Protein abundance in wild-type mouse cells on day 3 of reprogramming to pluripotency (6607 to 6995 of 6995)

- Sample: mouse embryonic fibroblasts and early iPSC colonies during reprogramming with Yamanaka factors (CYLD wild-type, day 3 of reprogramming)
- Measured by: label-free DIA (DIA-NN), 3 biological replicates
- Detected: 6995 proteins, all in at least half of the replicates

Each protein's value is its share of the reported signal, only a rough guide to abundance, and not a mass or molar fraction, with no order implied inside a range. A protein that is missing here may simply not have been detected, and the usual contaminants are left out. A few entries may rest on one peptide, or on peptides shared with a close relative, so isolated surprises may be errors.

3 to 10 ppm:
Phospholipid-transporting ATPase ABCA1 (Abca1) [P41233]; Adenylate kinase isoenzyme 6 (Ak6) [Q8VCP8]; UDP-N-acetylglucosamine transferase subunit ALG14 (Alg14) [Q9D081]; AMP deaminase 3 (Ampd3) [O08739]; Ankyrin repeat and IBR domain-containing protein 1 (Ankib1) [Q6ZPS6]; AP-4 complex subunit epsilon-1 (Ap4e1) [Q80V94]; Rho GTPase-activating protein 29 (Arhgap29) [Q8CGF1]; Rho guanine nucleotide exchange factor 10-like protein (Arhgef10l) [A2AWP8].
Rho guanine nucleotide exchange factor (GEF) 11 (Arhgef11) [Q68FM7]; AT-rich interactive domain-containing protein 4B (Arid4b) [A2CG63]; Ataxin-1 (Atxn1) [P54254]; Ataxin-7-like protein 3B (Atxn7l3b) [Q3UD01]; Beta-1,4-glucuronyltransferase 1 (B4gat1) [Q8BWP8]; Bromo adjacent homology domain-containing 1 protein (Bahd1) [Q497V6]; Bifunctional apoptosis regulator (Bfar) [Q8R079]; BSD domain-containing protein 1 (Bsdc1) [Q80Y55].
G1/S-specific cyclin-E1 (Ccne1) [Q61457]; Cyclin-dependent kinase 17 (Cdk17) [Q8K0D0]; Cilia- and flagella-associated protein 44 (Cfap44) [E9Q5M6]; Cilia- and flagella-associated protein 58 (Cfap58) [B2RW38]; COX assembly mitochondrial protein homolog (Cmc1) [Q9CPZ8]; Cyclic AMP-responsive element-binding protein 1 (Creb1) [Q01147]; Cleavage stimulation factor subunit 2 tau variant (Cstf2t) [Q8C7E9]; Di-N-acetylchitobiase (Ctbs) [Q8R242].
Death domain-associated protein 6 (Daxx) [O35613]; RNA helicase (Ddx19b) [Q8BZY3]; DENN/MADD domain-containing 4A (Dennd4a) [E9Q8V6]; Disco-interacting protein 2 homolog A (Dip2a) [Q8BWT5]; Divergent protein kinase domain 1B (Dipk1b) [Q99ML4]; Protein DOP1B (Dop1b) [Q3UHQ6]; Dystrobrevin alpha (Dtna) [Q9D2N4]; Dystrobrevin beta (Dtnb) [O70585].
Probable E3 ubiquitin-protein ligase DTX3 (Dtx3) [Q80V91]; Very long chain fatty acid elongase 6 (Elovl6) [Q920L5]; Band 4.1-like protein 4B (Epb41l4b) [Q9JMC8]; Steroid hormone receptor ERR1 (Esrra) [O08580]; Family with sequence similarity 171, member A1 (Fam171a1) [A2ATK9]; Protein FAM193B (Fam193b) [Q3U2K0]; F-box and WD-40 domain protein 9 (Fbxw9) [F8VPX2]; Vascular endothelial growth factor receptor 1 (Flt1) [P35969].
Choline/ethanolamine transporter FLVCR1 (Flvcr1) [B2RXV4]; Fizzy-related protein homolog (Fzr1) [Q9R1K5]; Neuromodulin (Gap43) [P06837]; Glycerophosphodiester phosphodiesterase 1 (Gde1) [Q9JL56]; DNA replication complex GINS protein PSF1 (Gins1) [Q9CZ15]; DNA replication complex GINS protein PSF3 (Gins3) [Q9CY94]; Transcriptional activator GLI3 (Gli3) [Q61602]; Vesicle transport protein GOT1B (Golt1b) [Q9CR60].
Glycerophosphocholine phosphodiesterase GPCPD1 (Gpcpd1) [Q8C0L9]; Golgi pH regulator (Gpr89) [Q8BS95]; Protein HEG homolog 1 (Heg1) [E9Q7X6]; BLOC-2 complex member HPS6 (Hps6) [Q8BLY7]; Interferon-activable protein 204 (Ifi204) [P0DOV2]; Immunoglobulin superfamily member 10 (Igsf10) [Q3V1M1]; Interleukin-1 receptor-associated kinase 1 (Irak1) [Q62406]; KAT8 regulatory NSL complex subunit 2 (Kansl2) [Q8BQR4].
BTB/POZ domain-containing protein KCTD15 (Kctd15) [Q8K0E1]; Kremen protein 1 (Kremen1) [Q99N43]; Kynurenine--oxoglutarate transaminase 1 (Kyat1) [Q8BTY1]; Serine/threonine-protein kinase LATS1 (Lats1) [Q8BYR2]; Lysophospholipid acyltransferase 5 (Lpcat3) [Q91V01]; Acyl-CoA:lysophosphatidylglycerol acyltransferase 1 (Lpgat1) [Q91YX5]; E3 ubiquitin-protein ligase LRSAM1 (Lrsam1) [Q80ZI6]; U7 snRNA-associated Sm-like protein LSm10 (Lsm10) [Q8QZX5].
Latent-transforming growth factor beta-binding protein 4 (Ltbp4) [Q8K4G1]; Tumor necrosis factor receptor superfamily member 3 (Ltbr) [P50284]; Melanoma-associated antigen E1 (Magee1) [Q6PCZ4]; MBT domain-containing protein 1 (Mbtd1) [Q6P5G3]; Histone-arginine methyltransferase METTL23 (Mettl23) [A2AA28]; Monoglyceride lipase (Mgll) [O35678]; Mitochondrial genome maintenance exonuclease 1 (Mgme1) [Q9CXC3]; Multiple myeloma tumor-associated protein 2 homolog (Mmtag2) [Q99LX5].
Vacuolar fusion protein MON1 homolog B (Mon1b) [Q8BMQ8]; MRG/MORF4L-binding protein (Mrgbp) [Q9DAT2]; Cytochrome c oxidase subunit 3 (mt-Co3) [P00416]; Metallothionein-1 (Mt1) [P02802]; Mdm2-binding protein (Mtbp) [Q8BJS8]; Metal regulatory transcription factor 1 (Mtf1) [Q07243]; Peptide chain release factor 1, mitochondrial (Mtrf1) [Q8K126]; Matrix-remodeling-associated protein 7 (Mxra7) [Q9CZH7].
Unconventional myosin-If (Myo1f/Myo1h/Myo1c) [P70248]; NCK-interacting protein with SH3 domain (Nckipsd) [Q9ESJ4]; NADH dehydrogenase [ubiquinone] 1 alpha subcomplex assembly factor 4 (Ndufaf4) [Q9D1H6]; NADH dehydrogenase [ubiquinone] 1 beta subcomplex subunit 2, mitochondrial (Ndufb2) [Q9CPU2]; NADH dehydrogenase [ubiquinone] 1 beta subcomplex subunit 8, mitochondrial (Ndufb8) [Q9D6J5]; Neurogenic locus notch homolog protein 1 (Notch1) [Q01705]; Nuclear receptor-binding factor 2 (Nrbf2) [Q8VCQ3]; Dehydrodolichyl diphosphate synthase complex subunit Nus1 (Nus1) [Q99LJ8].
Origin recognition complex subunit 5 (Orc5) [Q9WUV0]; Membrane progesterone receptor epsilon (Paqr9) [Q6TCG2]; Partitioning defective 6 homolog gamma (Pard6g) [Q9JK84]; Pre-B-cell leukemia transcription factor 3 (Pbx3/Pbx2/Pbx1) [O35317]; Procollagen C-endopeptidase enhancer 2 (Pcolce2) [Q8R4W6]; GPI inositol-deacylase (Pgap1) [Q3UUQ7]; Pleckstrin homology-like domain family A member 2 (Phlda2) [O08969]; Progesterone immunomodulatory-binding factor 1 (Pibf1) [E9Q6K3].
Phosphatidylinositol 4,5-bisphosphate 3-kinase catalytic subunit beta isoform (Pik3cb) [Q8BTI9]; Cytoplasmic phosphatidylinositol transfer protein 1 (Pitpnc1) [Q8K4R4]; Protein phosphatase 1 regulatory subunit 37 (Ppp1r37) [Q8BKR5]; Protein kinase C epsilon type (Prkce) [P16054]; Tyrosine-protein phosphatase non-receptor type 3 (Ptpn3) [A2ALK8]; DNA repair and recombination protein RAD54-like (Rad54l) [P70270]; Ribonuclease H1 (Rnaseh1) [O70338]; RNA pseudouridylate synthase domain-containing protein 1 (Rpusd1) [Q8VCZ8].
Sphingosine 1-phosphate receptor 2 (S1pr2) [P52592]; Spindle assembly abnormal protein 6 homolog (Sass6) [Q80UK7]; Protein salvador homolog 1 (Sav1) [Q8VEB2]; Serine incorporator 3 (Serinc3) [Q9QZI9]; Probable helicase senataxin (Setx) [A2AKX3]; E3 ubiquitin-protein ligase SH3RF1 (Sh3rf1) [Q69ZI1]; NAD-dependent protein deacylase sirtuin-6 (Sirt6) [P59941]; UDP-galactose translocator (Slc35a2) [Q9R0M8].
Glucose-6-phosphate exchanger SLC37A2 (Slc37a2) [Q9WU81]; Sphingomyelin phosphodiesterase (Smpd1) [Q04519]; Spindle and centriole-associated protein 1 (Spice1) [Q8C804]; Sulfotransferase 2B1 (Sult2b1) [O35400]; TBC1 domain family, member 22B (Tbc1d22b) [Q80VE5]; TBC domain-containing protein kinase-like protein (Tbck) [Q8BM85]; AP-4 complex accessory subunit Tepsin (Tepsin) [Q3U3N6]; Transforming growth factor beta-1 proprotein (Tgfb1) [P04202].
Trans-Golgi network integral membrane protein 1 (Tgoln1) [Q62313]; Protein timeless homolog (Timeless) [Q9R1X4]; Bax inhibitor 1 (Tmbim6) [Q9D2C7]; Transmembrane protein 164 (Tmem164) [Q6PHN7]; Transmembrane protein 87B (Tmem87b) [Q8BKU8]; Tumor necrosis factor receptor superfamily member 22 (Tnfrsf22) [Q9ER62]; Tumor necrosis factor receptor superfamily member 8 (Tnfrsf8) [Q60846]; EKC/KEOPS complex subunit Tp53rkb (Tp53rkb) [Q99PW4].
Ubiquitin-conjugating enzyme E2 D2 (Ube2d2) [P62838]; Ubiquitin-conjugating enzyme E2 E2 (Ube2e2) [Q91W82]; RING finger protein unkempt homolog (Unk) [Q8BL48]; Ubiquitin carboxyl-terminal hydrolase 30 (Usp30) [Q3UN04]; Ubiquitin carboxyl-terminal hydrolase 33 (Usp33) [Q8R5K2]; GATOR2 complex protein WDR24 (Wdr24) [Q8CFJ9]; WD repeat-containing protein 81 (Wdr81) [Q5ND34]; Zinc finger and BTB domain-containing protein 1 (Zbtb1) [Q91VL9].
Zinc finger CCHC domain-containing protein 17 (Zcchc17) [Q9ESX4]; Zinc finger CCHC domain-containing protein 2 (Zcchc2) [Q69ZB8]; Zinc finger protein 141 (Zfp141) [G3UY09]; Zinc finger protein 266 (Zfp266) [E9Q2S7]; Zinc finger protein 334 (Zfp334) [A2A4U6]; Zinc finger protein 62 (Zfp62) [Q8C827]; Zinc finger protein 808 (Zfp808) [B8JJZ4]; Zinc finger protein 948 (Zfp948) [Q6DFU8].
Zinc finger FYVE domain-containing protein 26 (Zfyve26) [Q5DU37]; Zinc finger protein with KRAB and SCAN domains 3 (Zkscan3) [Q91VW9]; Zinc finger protein OZF (Znf146) [Q8BQN6]; Zinc finger protein 654 (Znf654) [Q9DAU9]; Zinc finger protein 687 (Znf687) [Q9D2D7]; Zinc finger HIT domain-containing protein 2 (Znhit2) [Q9QY66].

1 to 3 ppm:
Lysosomal cobalamin transporter ABCD4 (Abcd4) [O89016]; Tyrosine-protein kinase ABL1 (Abl1) [P00520]; Acyl-CoA-binding domain-containing protein 6 (Acbd6) [Q9D061]; Adrenocortical dysplasia protein (Acd) [Q5EE38]; Uncharacterized aarF domain-containing protein kinase 5 (Adck5) [Q80V03]; Aryl hydrocarbon receptor (Ahr/Spg11) [P30561]; Interferon-inducible protein AIM2 (Aim2) [Q91VJ1]; UDP-N-acetylglucosamine transferase subunit ALG13 (Alg13) [Q9D8C3]; Adenine nucleotide translocase lysine N-methyltransferase (Antkmt) [Q501J2]; Armadillo repeat-containing X-linked protein 1 (Armcx1) [Q9CX83]; Armadillo repeat-containing, X-linked 4 (Armcx4) [E9PWM3]; Arrestin-C (Arr3) [Q9EQP6]; All-trans retinoic acid-induced differentiation factor (Atraid) [Q6PGD0]; ATR-interacting protein (Atrip) [Q8BMG1]; Ataxin-7-like protein 3 (Atxn7l3) [A2AWT3]; Arginine vasopressin-induced protein 1 (Avpi1) [Q9D7H4]; B-cell CLL/lymphoma 7 protein family member A (Bcl7a) [Q9CXE2]; BH3-interacting domain death agonist (Bid) [P70444]; Biotinidase (Btd) [Q8CIF4]; Caspase recruitment domain-containing protein 19 (Card19) [Q9D1I2]; CASP8-associated protein 2 (Casp8ap2) [Q9WUF3]; Cytosolic arginine sensor for mTORC1 subunit 1 (Castor1) [Q9CWQ8]; Coiled-coil domain-containing protein 34 (Ccdc34) [Q3UI66]; Coiled-coil domain-containing protein 8 homolog (Ccdc8) [D3YZV8]; CCN family member 2 (Ccn2) [P29268]; Cell division cycle-associated protein 7 (Cdca7) [Q9D0M2]; Cyclin-dependent kinase 14 (Cdk14/Cdk1/Cdk4/…) [O35495]; Cyclin-dependent kinase 2-associated protein 1 (Cdk2ap1/Cdk2ap2) [O35207]; Chromodomain Y-like protein 2 (Cdyl2) [Q9D5D8]; CCAAT/enhancer-binding protein gamma (Cebpg) [P53568].
Centrosomal protein of 68 kDa (Cep68) [Q8C0D9]; CBY1-interacting BAR domain-containing protein 1 (Cibar1) [Q8BP22]; Claudin domain-containing protein 1 (Cldnd1) [Q9CQX5]; CXADR-like membrane protein (Clmp) [Q8R373]; Claspin (Clspn) [Q80YR7]; Nuclear envelope phosphatase-regulatory subunit 1 (Cnep1r1) [Q3UJ81]; CCR4-NOT transcription complex subunit 6 (Cnot6) [Q8K3P5]; Collagen alpha-1(II) chain (Col2a1) [P28481]; Polyprenol dehydrogenase (Dhrsx) [Q8VBZ0]; Probable ATP-dependent RNA helicase DHX40 (Dhx40) [Q6PE54]; Dickkopf-related protein 3 (Dkk3) [Q9QUN9]; Protein delta homolog 1 (Dlk1) [Q09163]; Dynein axonemal assembly factor 9 (Dnaaf9) [Q7TT23]; RNA/RNP complex-1-interacting phosphatase (Dusp11) [Q6NXK5]; Dual specificity protein phosphatase 22 (Dusp22) [Q99N11]; Cytoplasmic dynein 2 intermediate chain 2 (Dync2i2) [Q5U4F6]; Transcription factor E2F6 (E2f6) [O54917]; Enhancer of polycomb homolog 1 (Epc1) [Q8C9X6]; Elongin BC and Polycomb repressive complex 2-associated protein (Epop) [Q7TNS8]; Splicing factor ESS-2 homolog (Ess2) [O70279]; Protein FAM234B (Fam234b) [Q8BYI8]; Uncharacterized protein FAM241A (Fam241a) [Q9CZL2]; F-box and leucine-rich repeat protein 18 (Fbxl18) [E9PYR1]; F-box only protein 4 (Fbxo4) [Q8CHQ0]; Folliculin (Flcn) [Q8QZS3]; Ketosamine-3-kinase (Fn3krp) [Q8K274]; Forkhead box protein O3 (Foxo3) [Q9WVH4]; Fibroblast growth factor receptor substrate 2 (Frs2) [Q8C180]; Plasma alpha-L-fucosidase (Fuca2) [Q99KR8]; Growth arrest-specific protein 7 (Gas7) [Q60780].
Guanylate-binding protein 2 (Gbp2) [Q9Z0E6]; Flap endonuclease GEN homolog 1 (Gen1) [Q8BMI4]; Glycoprotein integral membrane protein 1 (Ginm1) [Q91WR6]; DNA replication complex GINS protein SLD5 (Gins4) [Q99LZ3]; Predicted gene 10033 (Gm10033) [A0A6I8MX06]; G-protein-signaling modulator 2 (Gpsm2) [Q8VDU0]; Metabotropic glutamate receptor 1 (Grm1) [P97772]; Putative GTP-binding protein 6 (Gtpbp6) [Q3U6U5]; MTRF1L release factor glutamine methyltransferase (Hemk1) [Q921L7]; Homocysteine-responsive endoplasmic reticulum-resident ubiquitin-like domain member 2 protein (Herpud2) [Q9JJC9]; Hypermethylated in cancer 1 protein (Hic1) [Q9R1Y5]; High mobility group nucleosome-binding domain-containing protein 5 (Hmgn5) [Q9JL35]; HMG box domain-containing 4 (Hmgxb4) [Q80Y32]; Homer protein homolog 1 (Homer1) [Q9Z2Y3]; DNA-binding protein inhibitor ID-1 (Id1) [P20067]; Interferon gamma receptor 1 (Ifngr1) [P15261]; Intraflagellar transport protein 27 homolog (Ift27) [Q9D0P8]; Inhibitor of growth protein 4 (Ing4/Ing5) [Q8C0D7]; Isochorismatase domain-containing protein 2A (Isoc2a) [P85094]; Integrin beta-1-binding protein 1 (Itgb1bp1) [O35671]; Integral membrane protein 2C (Itm2c) [Q91VK4]; Protein JTB (Jtb) [O88824]; KAT8 regulatory NSL complex subunit 3 (Kansl3) [A2RSY1]; Kelch domain-containing protein 2 (Klhdc2) [Q4G5Y1]; Kelch-like protein 2 (Klhl2) [Q8JZP3]; Kelch-like protein 20 (Klhl20) [Q8VCK5]; Kallikrein-14 (Klk14) [Q8CGR5]; Protein KRBA1 (Krba1) [Q6NXZ1]; Dolichyl-diphosphooligosaccharide--protein glycosyltransferase subunit KCP2 (Krtcap2) [Q5RL79]; Xylosyl- and glucuronyltransferase LARGE1 (Large1) [Q9Z1M7].
LIM and calponin homology domains-containing protein 1 (Limch1) [Q3UH68]; Lysosomal acid lipase/cholesteryl ester hydrolase (Lipa) [Q9Z0M5]; Leucine-rich repeat and calponin homology domain-containing protein 1 (Lrch1) [P62046]; Leucine zipper transcription factor-like protein 1 (Lztfl1) [Q9JHQ5]; Leucine-zipper-like transcriptional regulator 1 (Lztr1) [Q9CQ33]; Serine/threonine-protein kinase MARK1 (Mark1) [Q8VHJ5]; MAU2 chromatid cohesion factor homolog (Mau2) [Q9D2X5]; Methyl-CpG-binding domain protein 1 (Mbd1) [Q9Z2E2]; Acyl-coenzyme A thioesterase MBLAC2 (Mblac2) [Q8BL86]; E3 ubiquitin-protein ligase Mdm2 (Mdm2) [P23804]; Mediator of RNA polymerase II transcription subunit 15 (Med15) [Q924H2]; Mediator of RNA polymerase II transcription subunit 30 (Med30) [Q9CQI9]; 72 kDa type IV collagenase (Mmp2) [P33434]; 2-acylglycerol O-acyltransferase 2 (Mogat2) [Q80W94]; Myotubularin-related protein 10 (Mtmr10) [Q7TPM9]; Mitochondrial nucleoid-associated protein 1 (Mtnap1) [Q6PIX9]; NEDD4-binding protein 2 (N4bp2) [F8VQG7]; NEDD4-binding protein 3 (N4bp3) [Q8C7U1]; Atrial natriuretic peptide receptor 3 (Npr3) [P70180]; U8 snoRNA-decapping enzyme (Nudt16) [Q6P3D0]; m7GpppN-mRNA hydrolase NUDT17 (Nudt17) [Q9CWD3]; Optineurin (Optn) [Q8K3K8]; Oxysterol-binding protein-related protein 10 (Osbpl10) [S4R1M9]; Oncostatin-M-specific receptor subunit beta (Osmr) [O70458]; Otogelin-like protein (Otogl) [F7A4A7]; Platelet-activating factor acetylhydrolase 2, cytoplasmic (Pafah2) [Q8VDG7]; Phosphoprotein associated with glycosphingolipid-enriched microdomains 1 (Pag1) [Q3U1F9]; Partitioning defective 6 homolog beta (Pard6b/Pard6g) [Q9JK83]; Protein mono-ADP-ribosyltransferase PARP9 (Parp9) [Q8CAS9]; Beta-parvin (Parvb) [Q9ES46].
Pre-B-cell leukemia transcription factor 1 (Pbx1) [P41778]; Polycomb group RING finger protein 5 (Pcgf5) [Q3UK78]; [Pyruvate dehydrogenase (acetyl-transferring)] kinase isozyme 2, mitochondrial (Pdk2) [Q9JK42]; Peroxisomal targeting signal 1 receptor (Pex5) [O09012]; Pleckstrin homology-like domain family A member 1 (Phlda1) [Q62392]; E3 ubiquitin-protein ligase Praja-2 (Pja2) [Q80U04]; Tissue-type plasminogen activator (Plat) [P11214]; Patatin-like phospholipase domain-containing protein 7 (Pnpla7/Pnpla6) [A2AJ88]; DNA polymerase epsilon subunit 4 (Pole4) [Q9CQ36]; DNA-directed RNA polymerase III subunit RPC4 (Polr3d) [Q91WD1]; Protein O-mannosyl-transferase 2 (Pomt2) [Q8BGQ4]; Protein phosphatase 1 regulatory subunit (Ppp1r3d) [A2AJW4]; Protein phosphatase PTC7 homolog (Pptc7) [Q6NVE9]; cGMP-dependent protein kinase 1 (Prkg1) [P0C605]; L-seryl-tRNA(Sec) kinase (Pstk) [Q8BP74]; UPF0449 protein C19orf25 homolog (Q9D7E4); Sulfhydryl oxidase 1 (Qsox1) [Q8BND5]; R3H and coiled-coil domain-containing protein 1 (R3hcc1) [Q8BSI6]; Ras-related protein Rab-39B (Rab39b) [Q8BHC1]; Cell cycle checkpoint control protein RAD9A (Rad9a) [Q9Z0F6]; Regulator of G-protein signaling 10 (Rgs10) [Q9CQE5]; Rho-related GTP-binding protein RhoQ (Rhoq) [Q8R527]; Guanine nucleotide exchange factor subunit RIC1 (Ric1) [Q69ZJ7]; E3 ubiquitin-protein ligase RNF10 (Rnf10) [Q3UIW5]; E3 ubiquitin-protein ligase RNF6 (Rnf6) [Q9DBU5]; E3 ubiquitin-protein ligase RNF8 (Rnf8) [Q8VC56]; Ribonuclease P protein subunit p25 (Rpp25) [Q91WE3]; RING finger and SPRY domain-containing protein 1 (Rspry1) [Q8BVR6]; Protein S100-A14 (S100a14) [Q9D2Q8]; SAYSvFN domain-containing protein 1 (Saysd1) [Q8K190].
Selenocysteine lyase (Scly) [Q9JLI6]; Sodium channel modifier 1 (Scnm1) [Q8K136]; Serine hydrolase-like protein (Serhl) [Q9EPB5]; Beta-sarcoglycan (Sgcb) [P82349]; Protein Shroom4 (Shroom4) [Q1W617]; Tyrosine-protein phosphatase non-receptor type substrate 1 (Sirpa) [P97797]; Zinc transporter ZIP11 (Slc39a11) [Q8BWY7]; Solute carrier family 22 member 18 (Slc67a1) [Q78KK3]; Sodium/calcium exchanger 1 (Slc8a1) [P70414]; Small integral membrane protein 12 (Smim12) [Q78RX3]; Vacuolar-sorting protein SNF8 (Snf8) [Q9CZ28]; Sorbin and SH3 domain-containing protein 2 (Sorbs2) [Q3UTJ2]; Sphingosine kinase 1 (Sphk1) [Q8CI15]; DNA-dependent metalloprotease SPRTN (Sprtn) [G3X912]; SPRY domain-containing 3 (Spryd3) [E9Q9B3]; Single-stranded DNA-binding protein 3 (Ssbp3) [Q9D032]; STEAP1 protein (Steap1) [Q9CWR7]; STAGA complex 65 subunit gamma (Supt7l) [Q9CZV5]; Activator protein 4 (Tfap4) [Q9JIZ5]; Tissue factor pathway inhibitor (Tfpi) [O54819]; Transforming growth factor beta-3 proprotein (Tgfb3) [P17125]; Triokinase/FMN cyclase (Tkfc) [Q8VC30]; Transmembrane and coiled-coil domain-containing protein 6 (Tmco6) [Q8BQX5]; Endosomal/lysosomal proton channel TMEM175 (Tmem175) [Q9CXY1]; Transmembrane protein 176B (Tmem176b) [Q9R1Q6]; Trophoblast glycoprotein (Tpbg) [Q9Z0L0]; Protein-tyrosine sulfotransferase 1 (Tpst1) [O70281]; TNF receptor-associated factor 5 (Traf5) [P70191]; Transient receptor potential cation channel subfamily M member 4 (Trpm4) [Q7TN37]; Zinc finger transcription factor Trps1 (Trps1) [Q925H1].
Tetraspanin-2 (Tspan2) [Q922J6]; Tetraspanin-7 (Tspan7) [Q62283]; Tetratricopeptide repeat protein 23-like (Ttc23l) [A6H6E9]; Tetratricopeptide repeat protein 28 (Ttc28) [Q80XJ3]; Protein tweety homolog 3 (Ttyh3) [Q6P5F7]; Gamma-tubulin complex component 5 (Tubgcp5) [Q8BKN5]; Terminal uridylyltransferase 4 (Tut4) [B2RX14]; Twisted gastrulation protein homolog 1 (Twsg1) [Q9EP52]; tRNA wybutosine-synthesizing protein 5 (Tyw5) [A2RSX7]; Ubiquitin-associated protein 1 (Ubap1) [Q8BH48]; Ubiquitin-conjugating enzyme E2 C (Ube2c) [Q9D1C1]; Serine/threonine-protein kinase ULK1 (Ulk1) [O70405]; Protein unc-119 homolog A (Unc119) [Q9Z2R6]; Netrin receptor UNC5D (Unc5d) [Q8K1S2]; Ubiquitin carboxyl-terminal hydrolase 46 (Usp46) [P62069]; Ubiquitin carboxyl-terminal hydrolase 54 (Usp54) [Q8BL06]; WD repeat-containing protein 20 (Wdr20) [Q3UWE6]; Serine/threonine-protein kinase WNK3 (Wnk3) [Q80XP9]; YY1-associated factor 2 (Yaf2) [Q99LW6]; Zinc finger and BTB domain-containing 16 (Zbtb16) [Q3UQ17]; Zinc finger E-box-binding homeobox 1 (Zeb1/Zeb2) [Q64318]; AN1-type zinc finger protein 2B (Zfand2b) [Q91X58]; Zinc finger protein 14 (Zfp14) [P10755]; Zinc finger protein 267 (Zfp267) [A0A0G2JEM5]; Zinc finger protein 37 (Zfp37) [P17141]; Zinc finger protein 606 (Zfp606) [Q7TSV0]; Zinc finger protein 809 (Zfp809) [G3X9G7]; Zinc finger protein 9 (Zfp9) [Q8BIS1]; Zinc finger protein 97 (Zfp960) [E9PZP6]; Zinc finger X-chromosomal protein (Zfx) [P17012].
Zinc finger FYVE domain-containing protein 1 (Zfyve1) [Q810J8]; Zinc finger protein 296 (Znf296) [E9Q6W4]; Zinc finger protein 431 (Znf431) [E9QAG8]; Zinc finger protein 496 (Znf496) [Q5SXI5]; Zinc finger protein 568 (Znf568) [E9PYI1]; Zinc finger protein 629 (Znf629/Ikzf5/Bcl11b) [Q6A085]; Zinc finger protein 692 (Znf692) [Q3U381]; Zinc finger protein 740 (Znf740) [Q6NZQ6].

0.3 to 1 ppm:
Angiomotin-like protein 1 (Amotl1) [Q9D4H4]; Ankyrin repeat domain-containing protein 11 (Ankrd11) [E9Q4F7]; Basal cell adhesion molecule (Bcam) [Q9R069]; Claudin-4 (Cldn4) [O35054]; Transcription factor E2F3 (E2f3) [O35261]; Forkhead box protein S1 (Foxs1) [Q61574]; Gametogenetin-binding protein 2 (Ggnbp2) [Q5SV77]; Alpha-mannosidase 2x (Man2a2) [Q8BRK9]; Pre-B-cell leukemia transcription factor 2 (Pbx2) [O35984]; PDZ domain-containing protein 11 (Pdzd11) [Q9CZG9]; Pituitary homeobox 2 (Pitx2) [P97474]; Protein phosphatase 1 regulatory subunit 3B (Ppp1r3b) [Q8C767]; Regulatory factor X-associated protein (Rfxap) [Q8VCG9]; E3 ubiquitin-protein ligase RNF216 (Rnf216) [P58283]; Sterile alpha motif domain-containing protein 1 (Samd1) [D3YXK1]; Mitochondrial glycine transporter (Slc25a38) [Q91XD8]; Tetratricopeptide repeat protein 33 (Ttc33) [Q9D6K7]; WD repeat domain-containing protein 83 (Wdr83) [Q9DAJ4]; AN1-type zinc finger protein 5 (Zfand5) [O88878]; Zinc finger protein 184 (Zfp184) [Q7TSH9].

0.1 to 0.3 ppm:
Centrosomal protein of 72 kDa (Cep72) [Q9D3R3].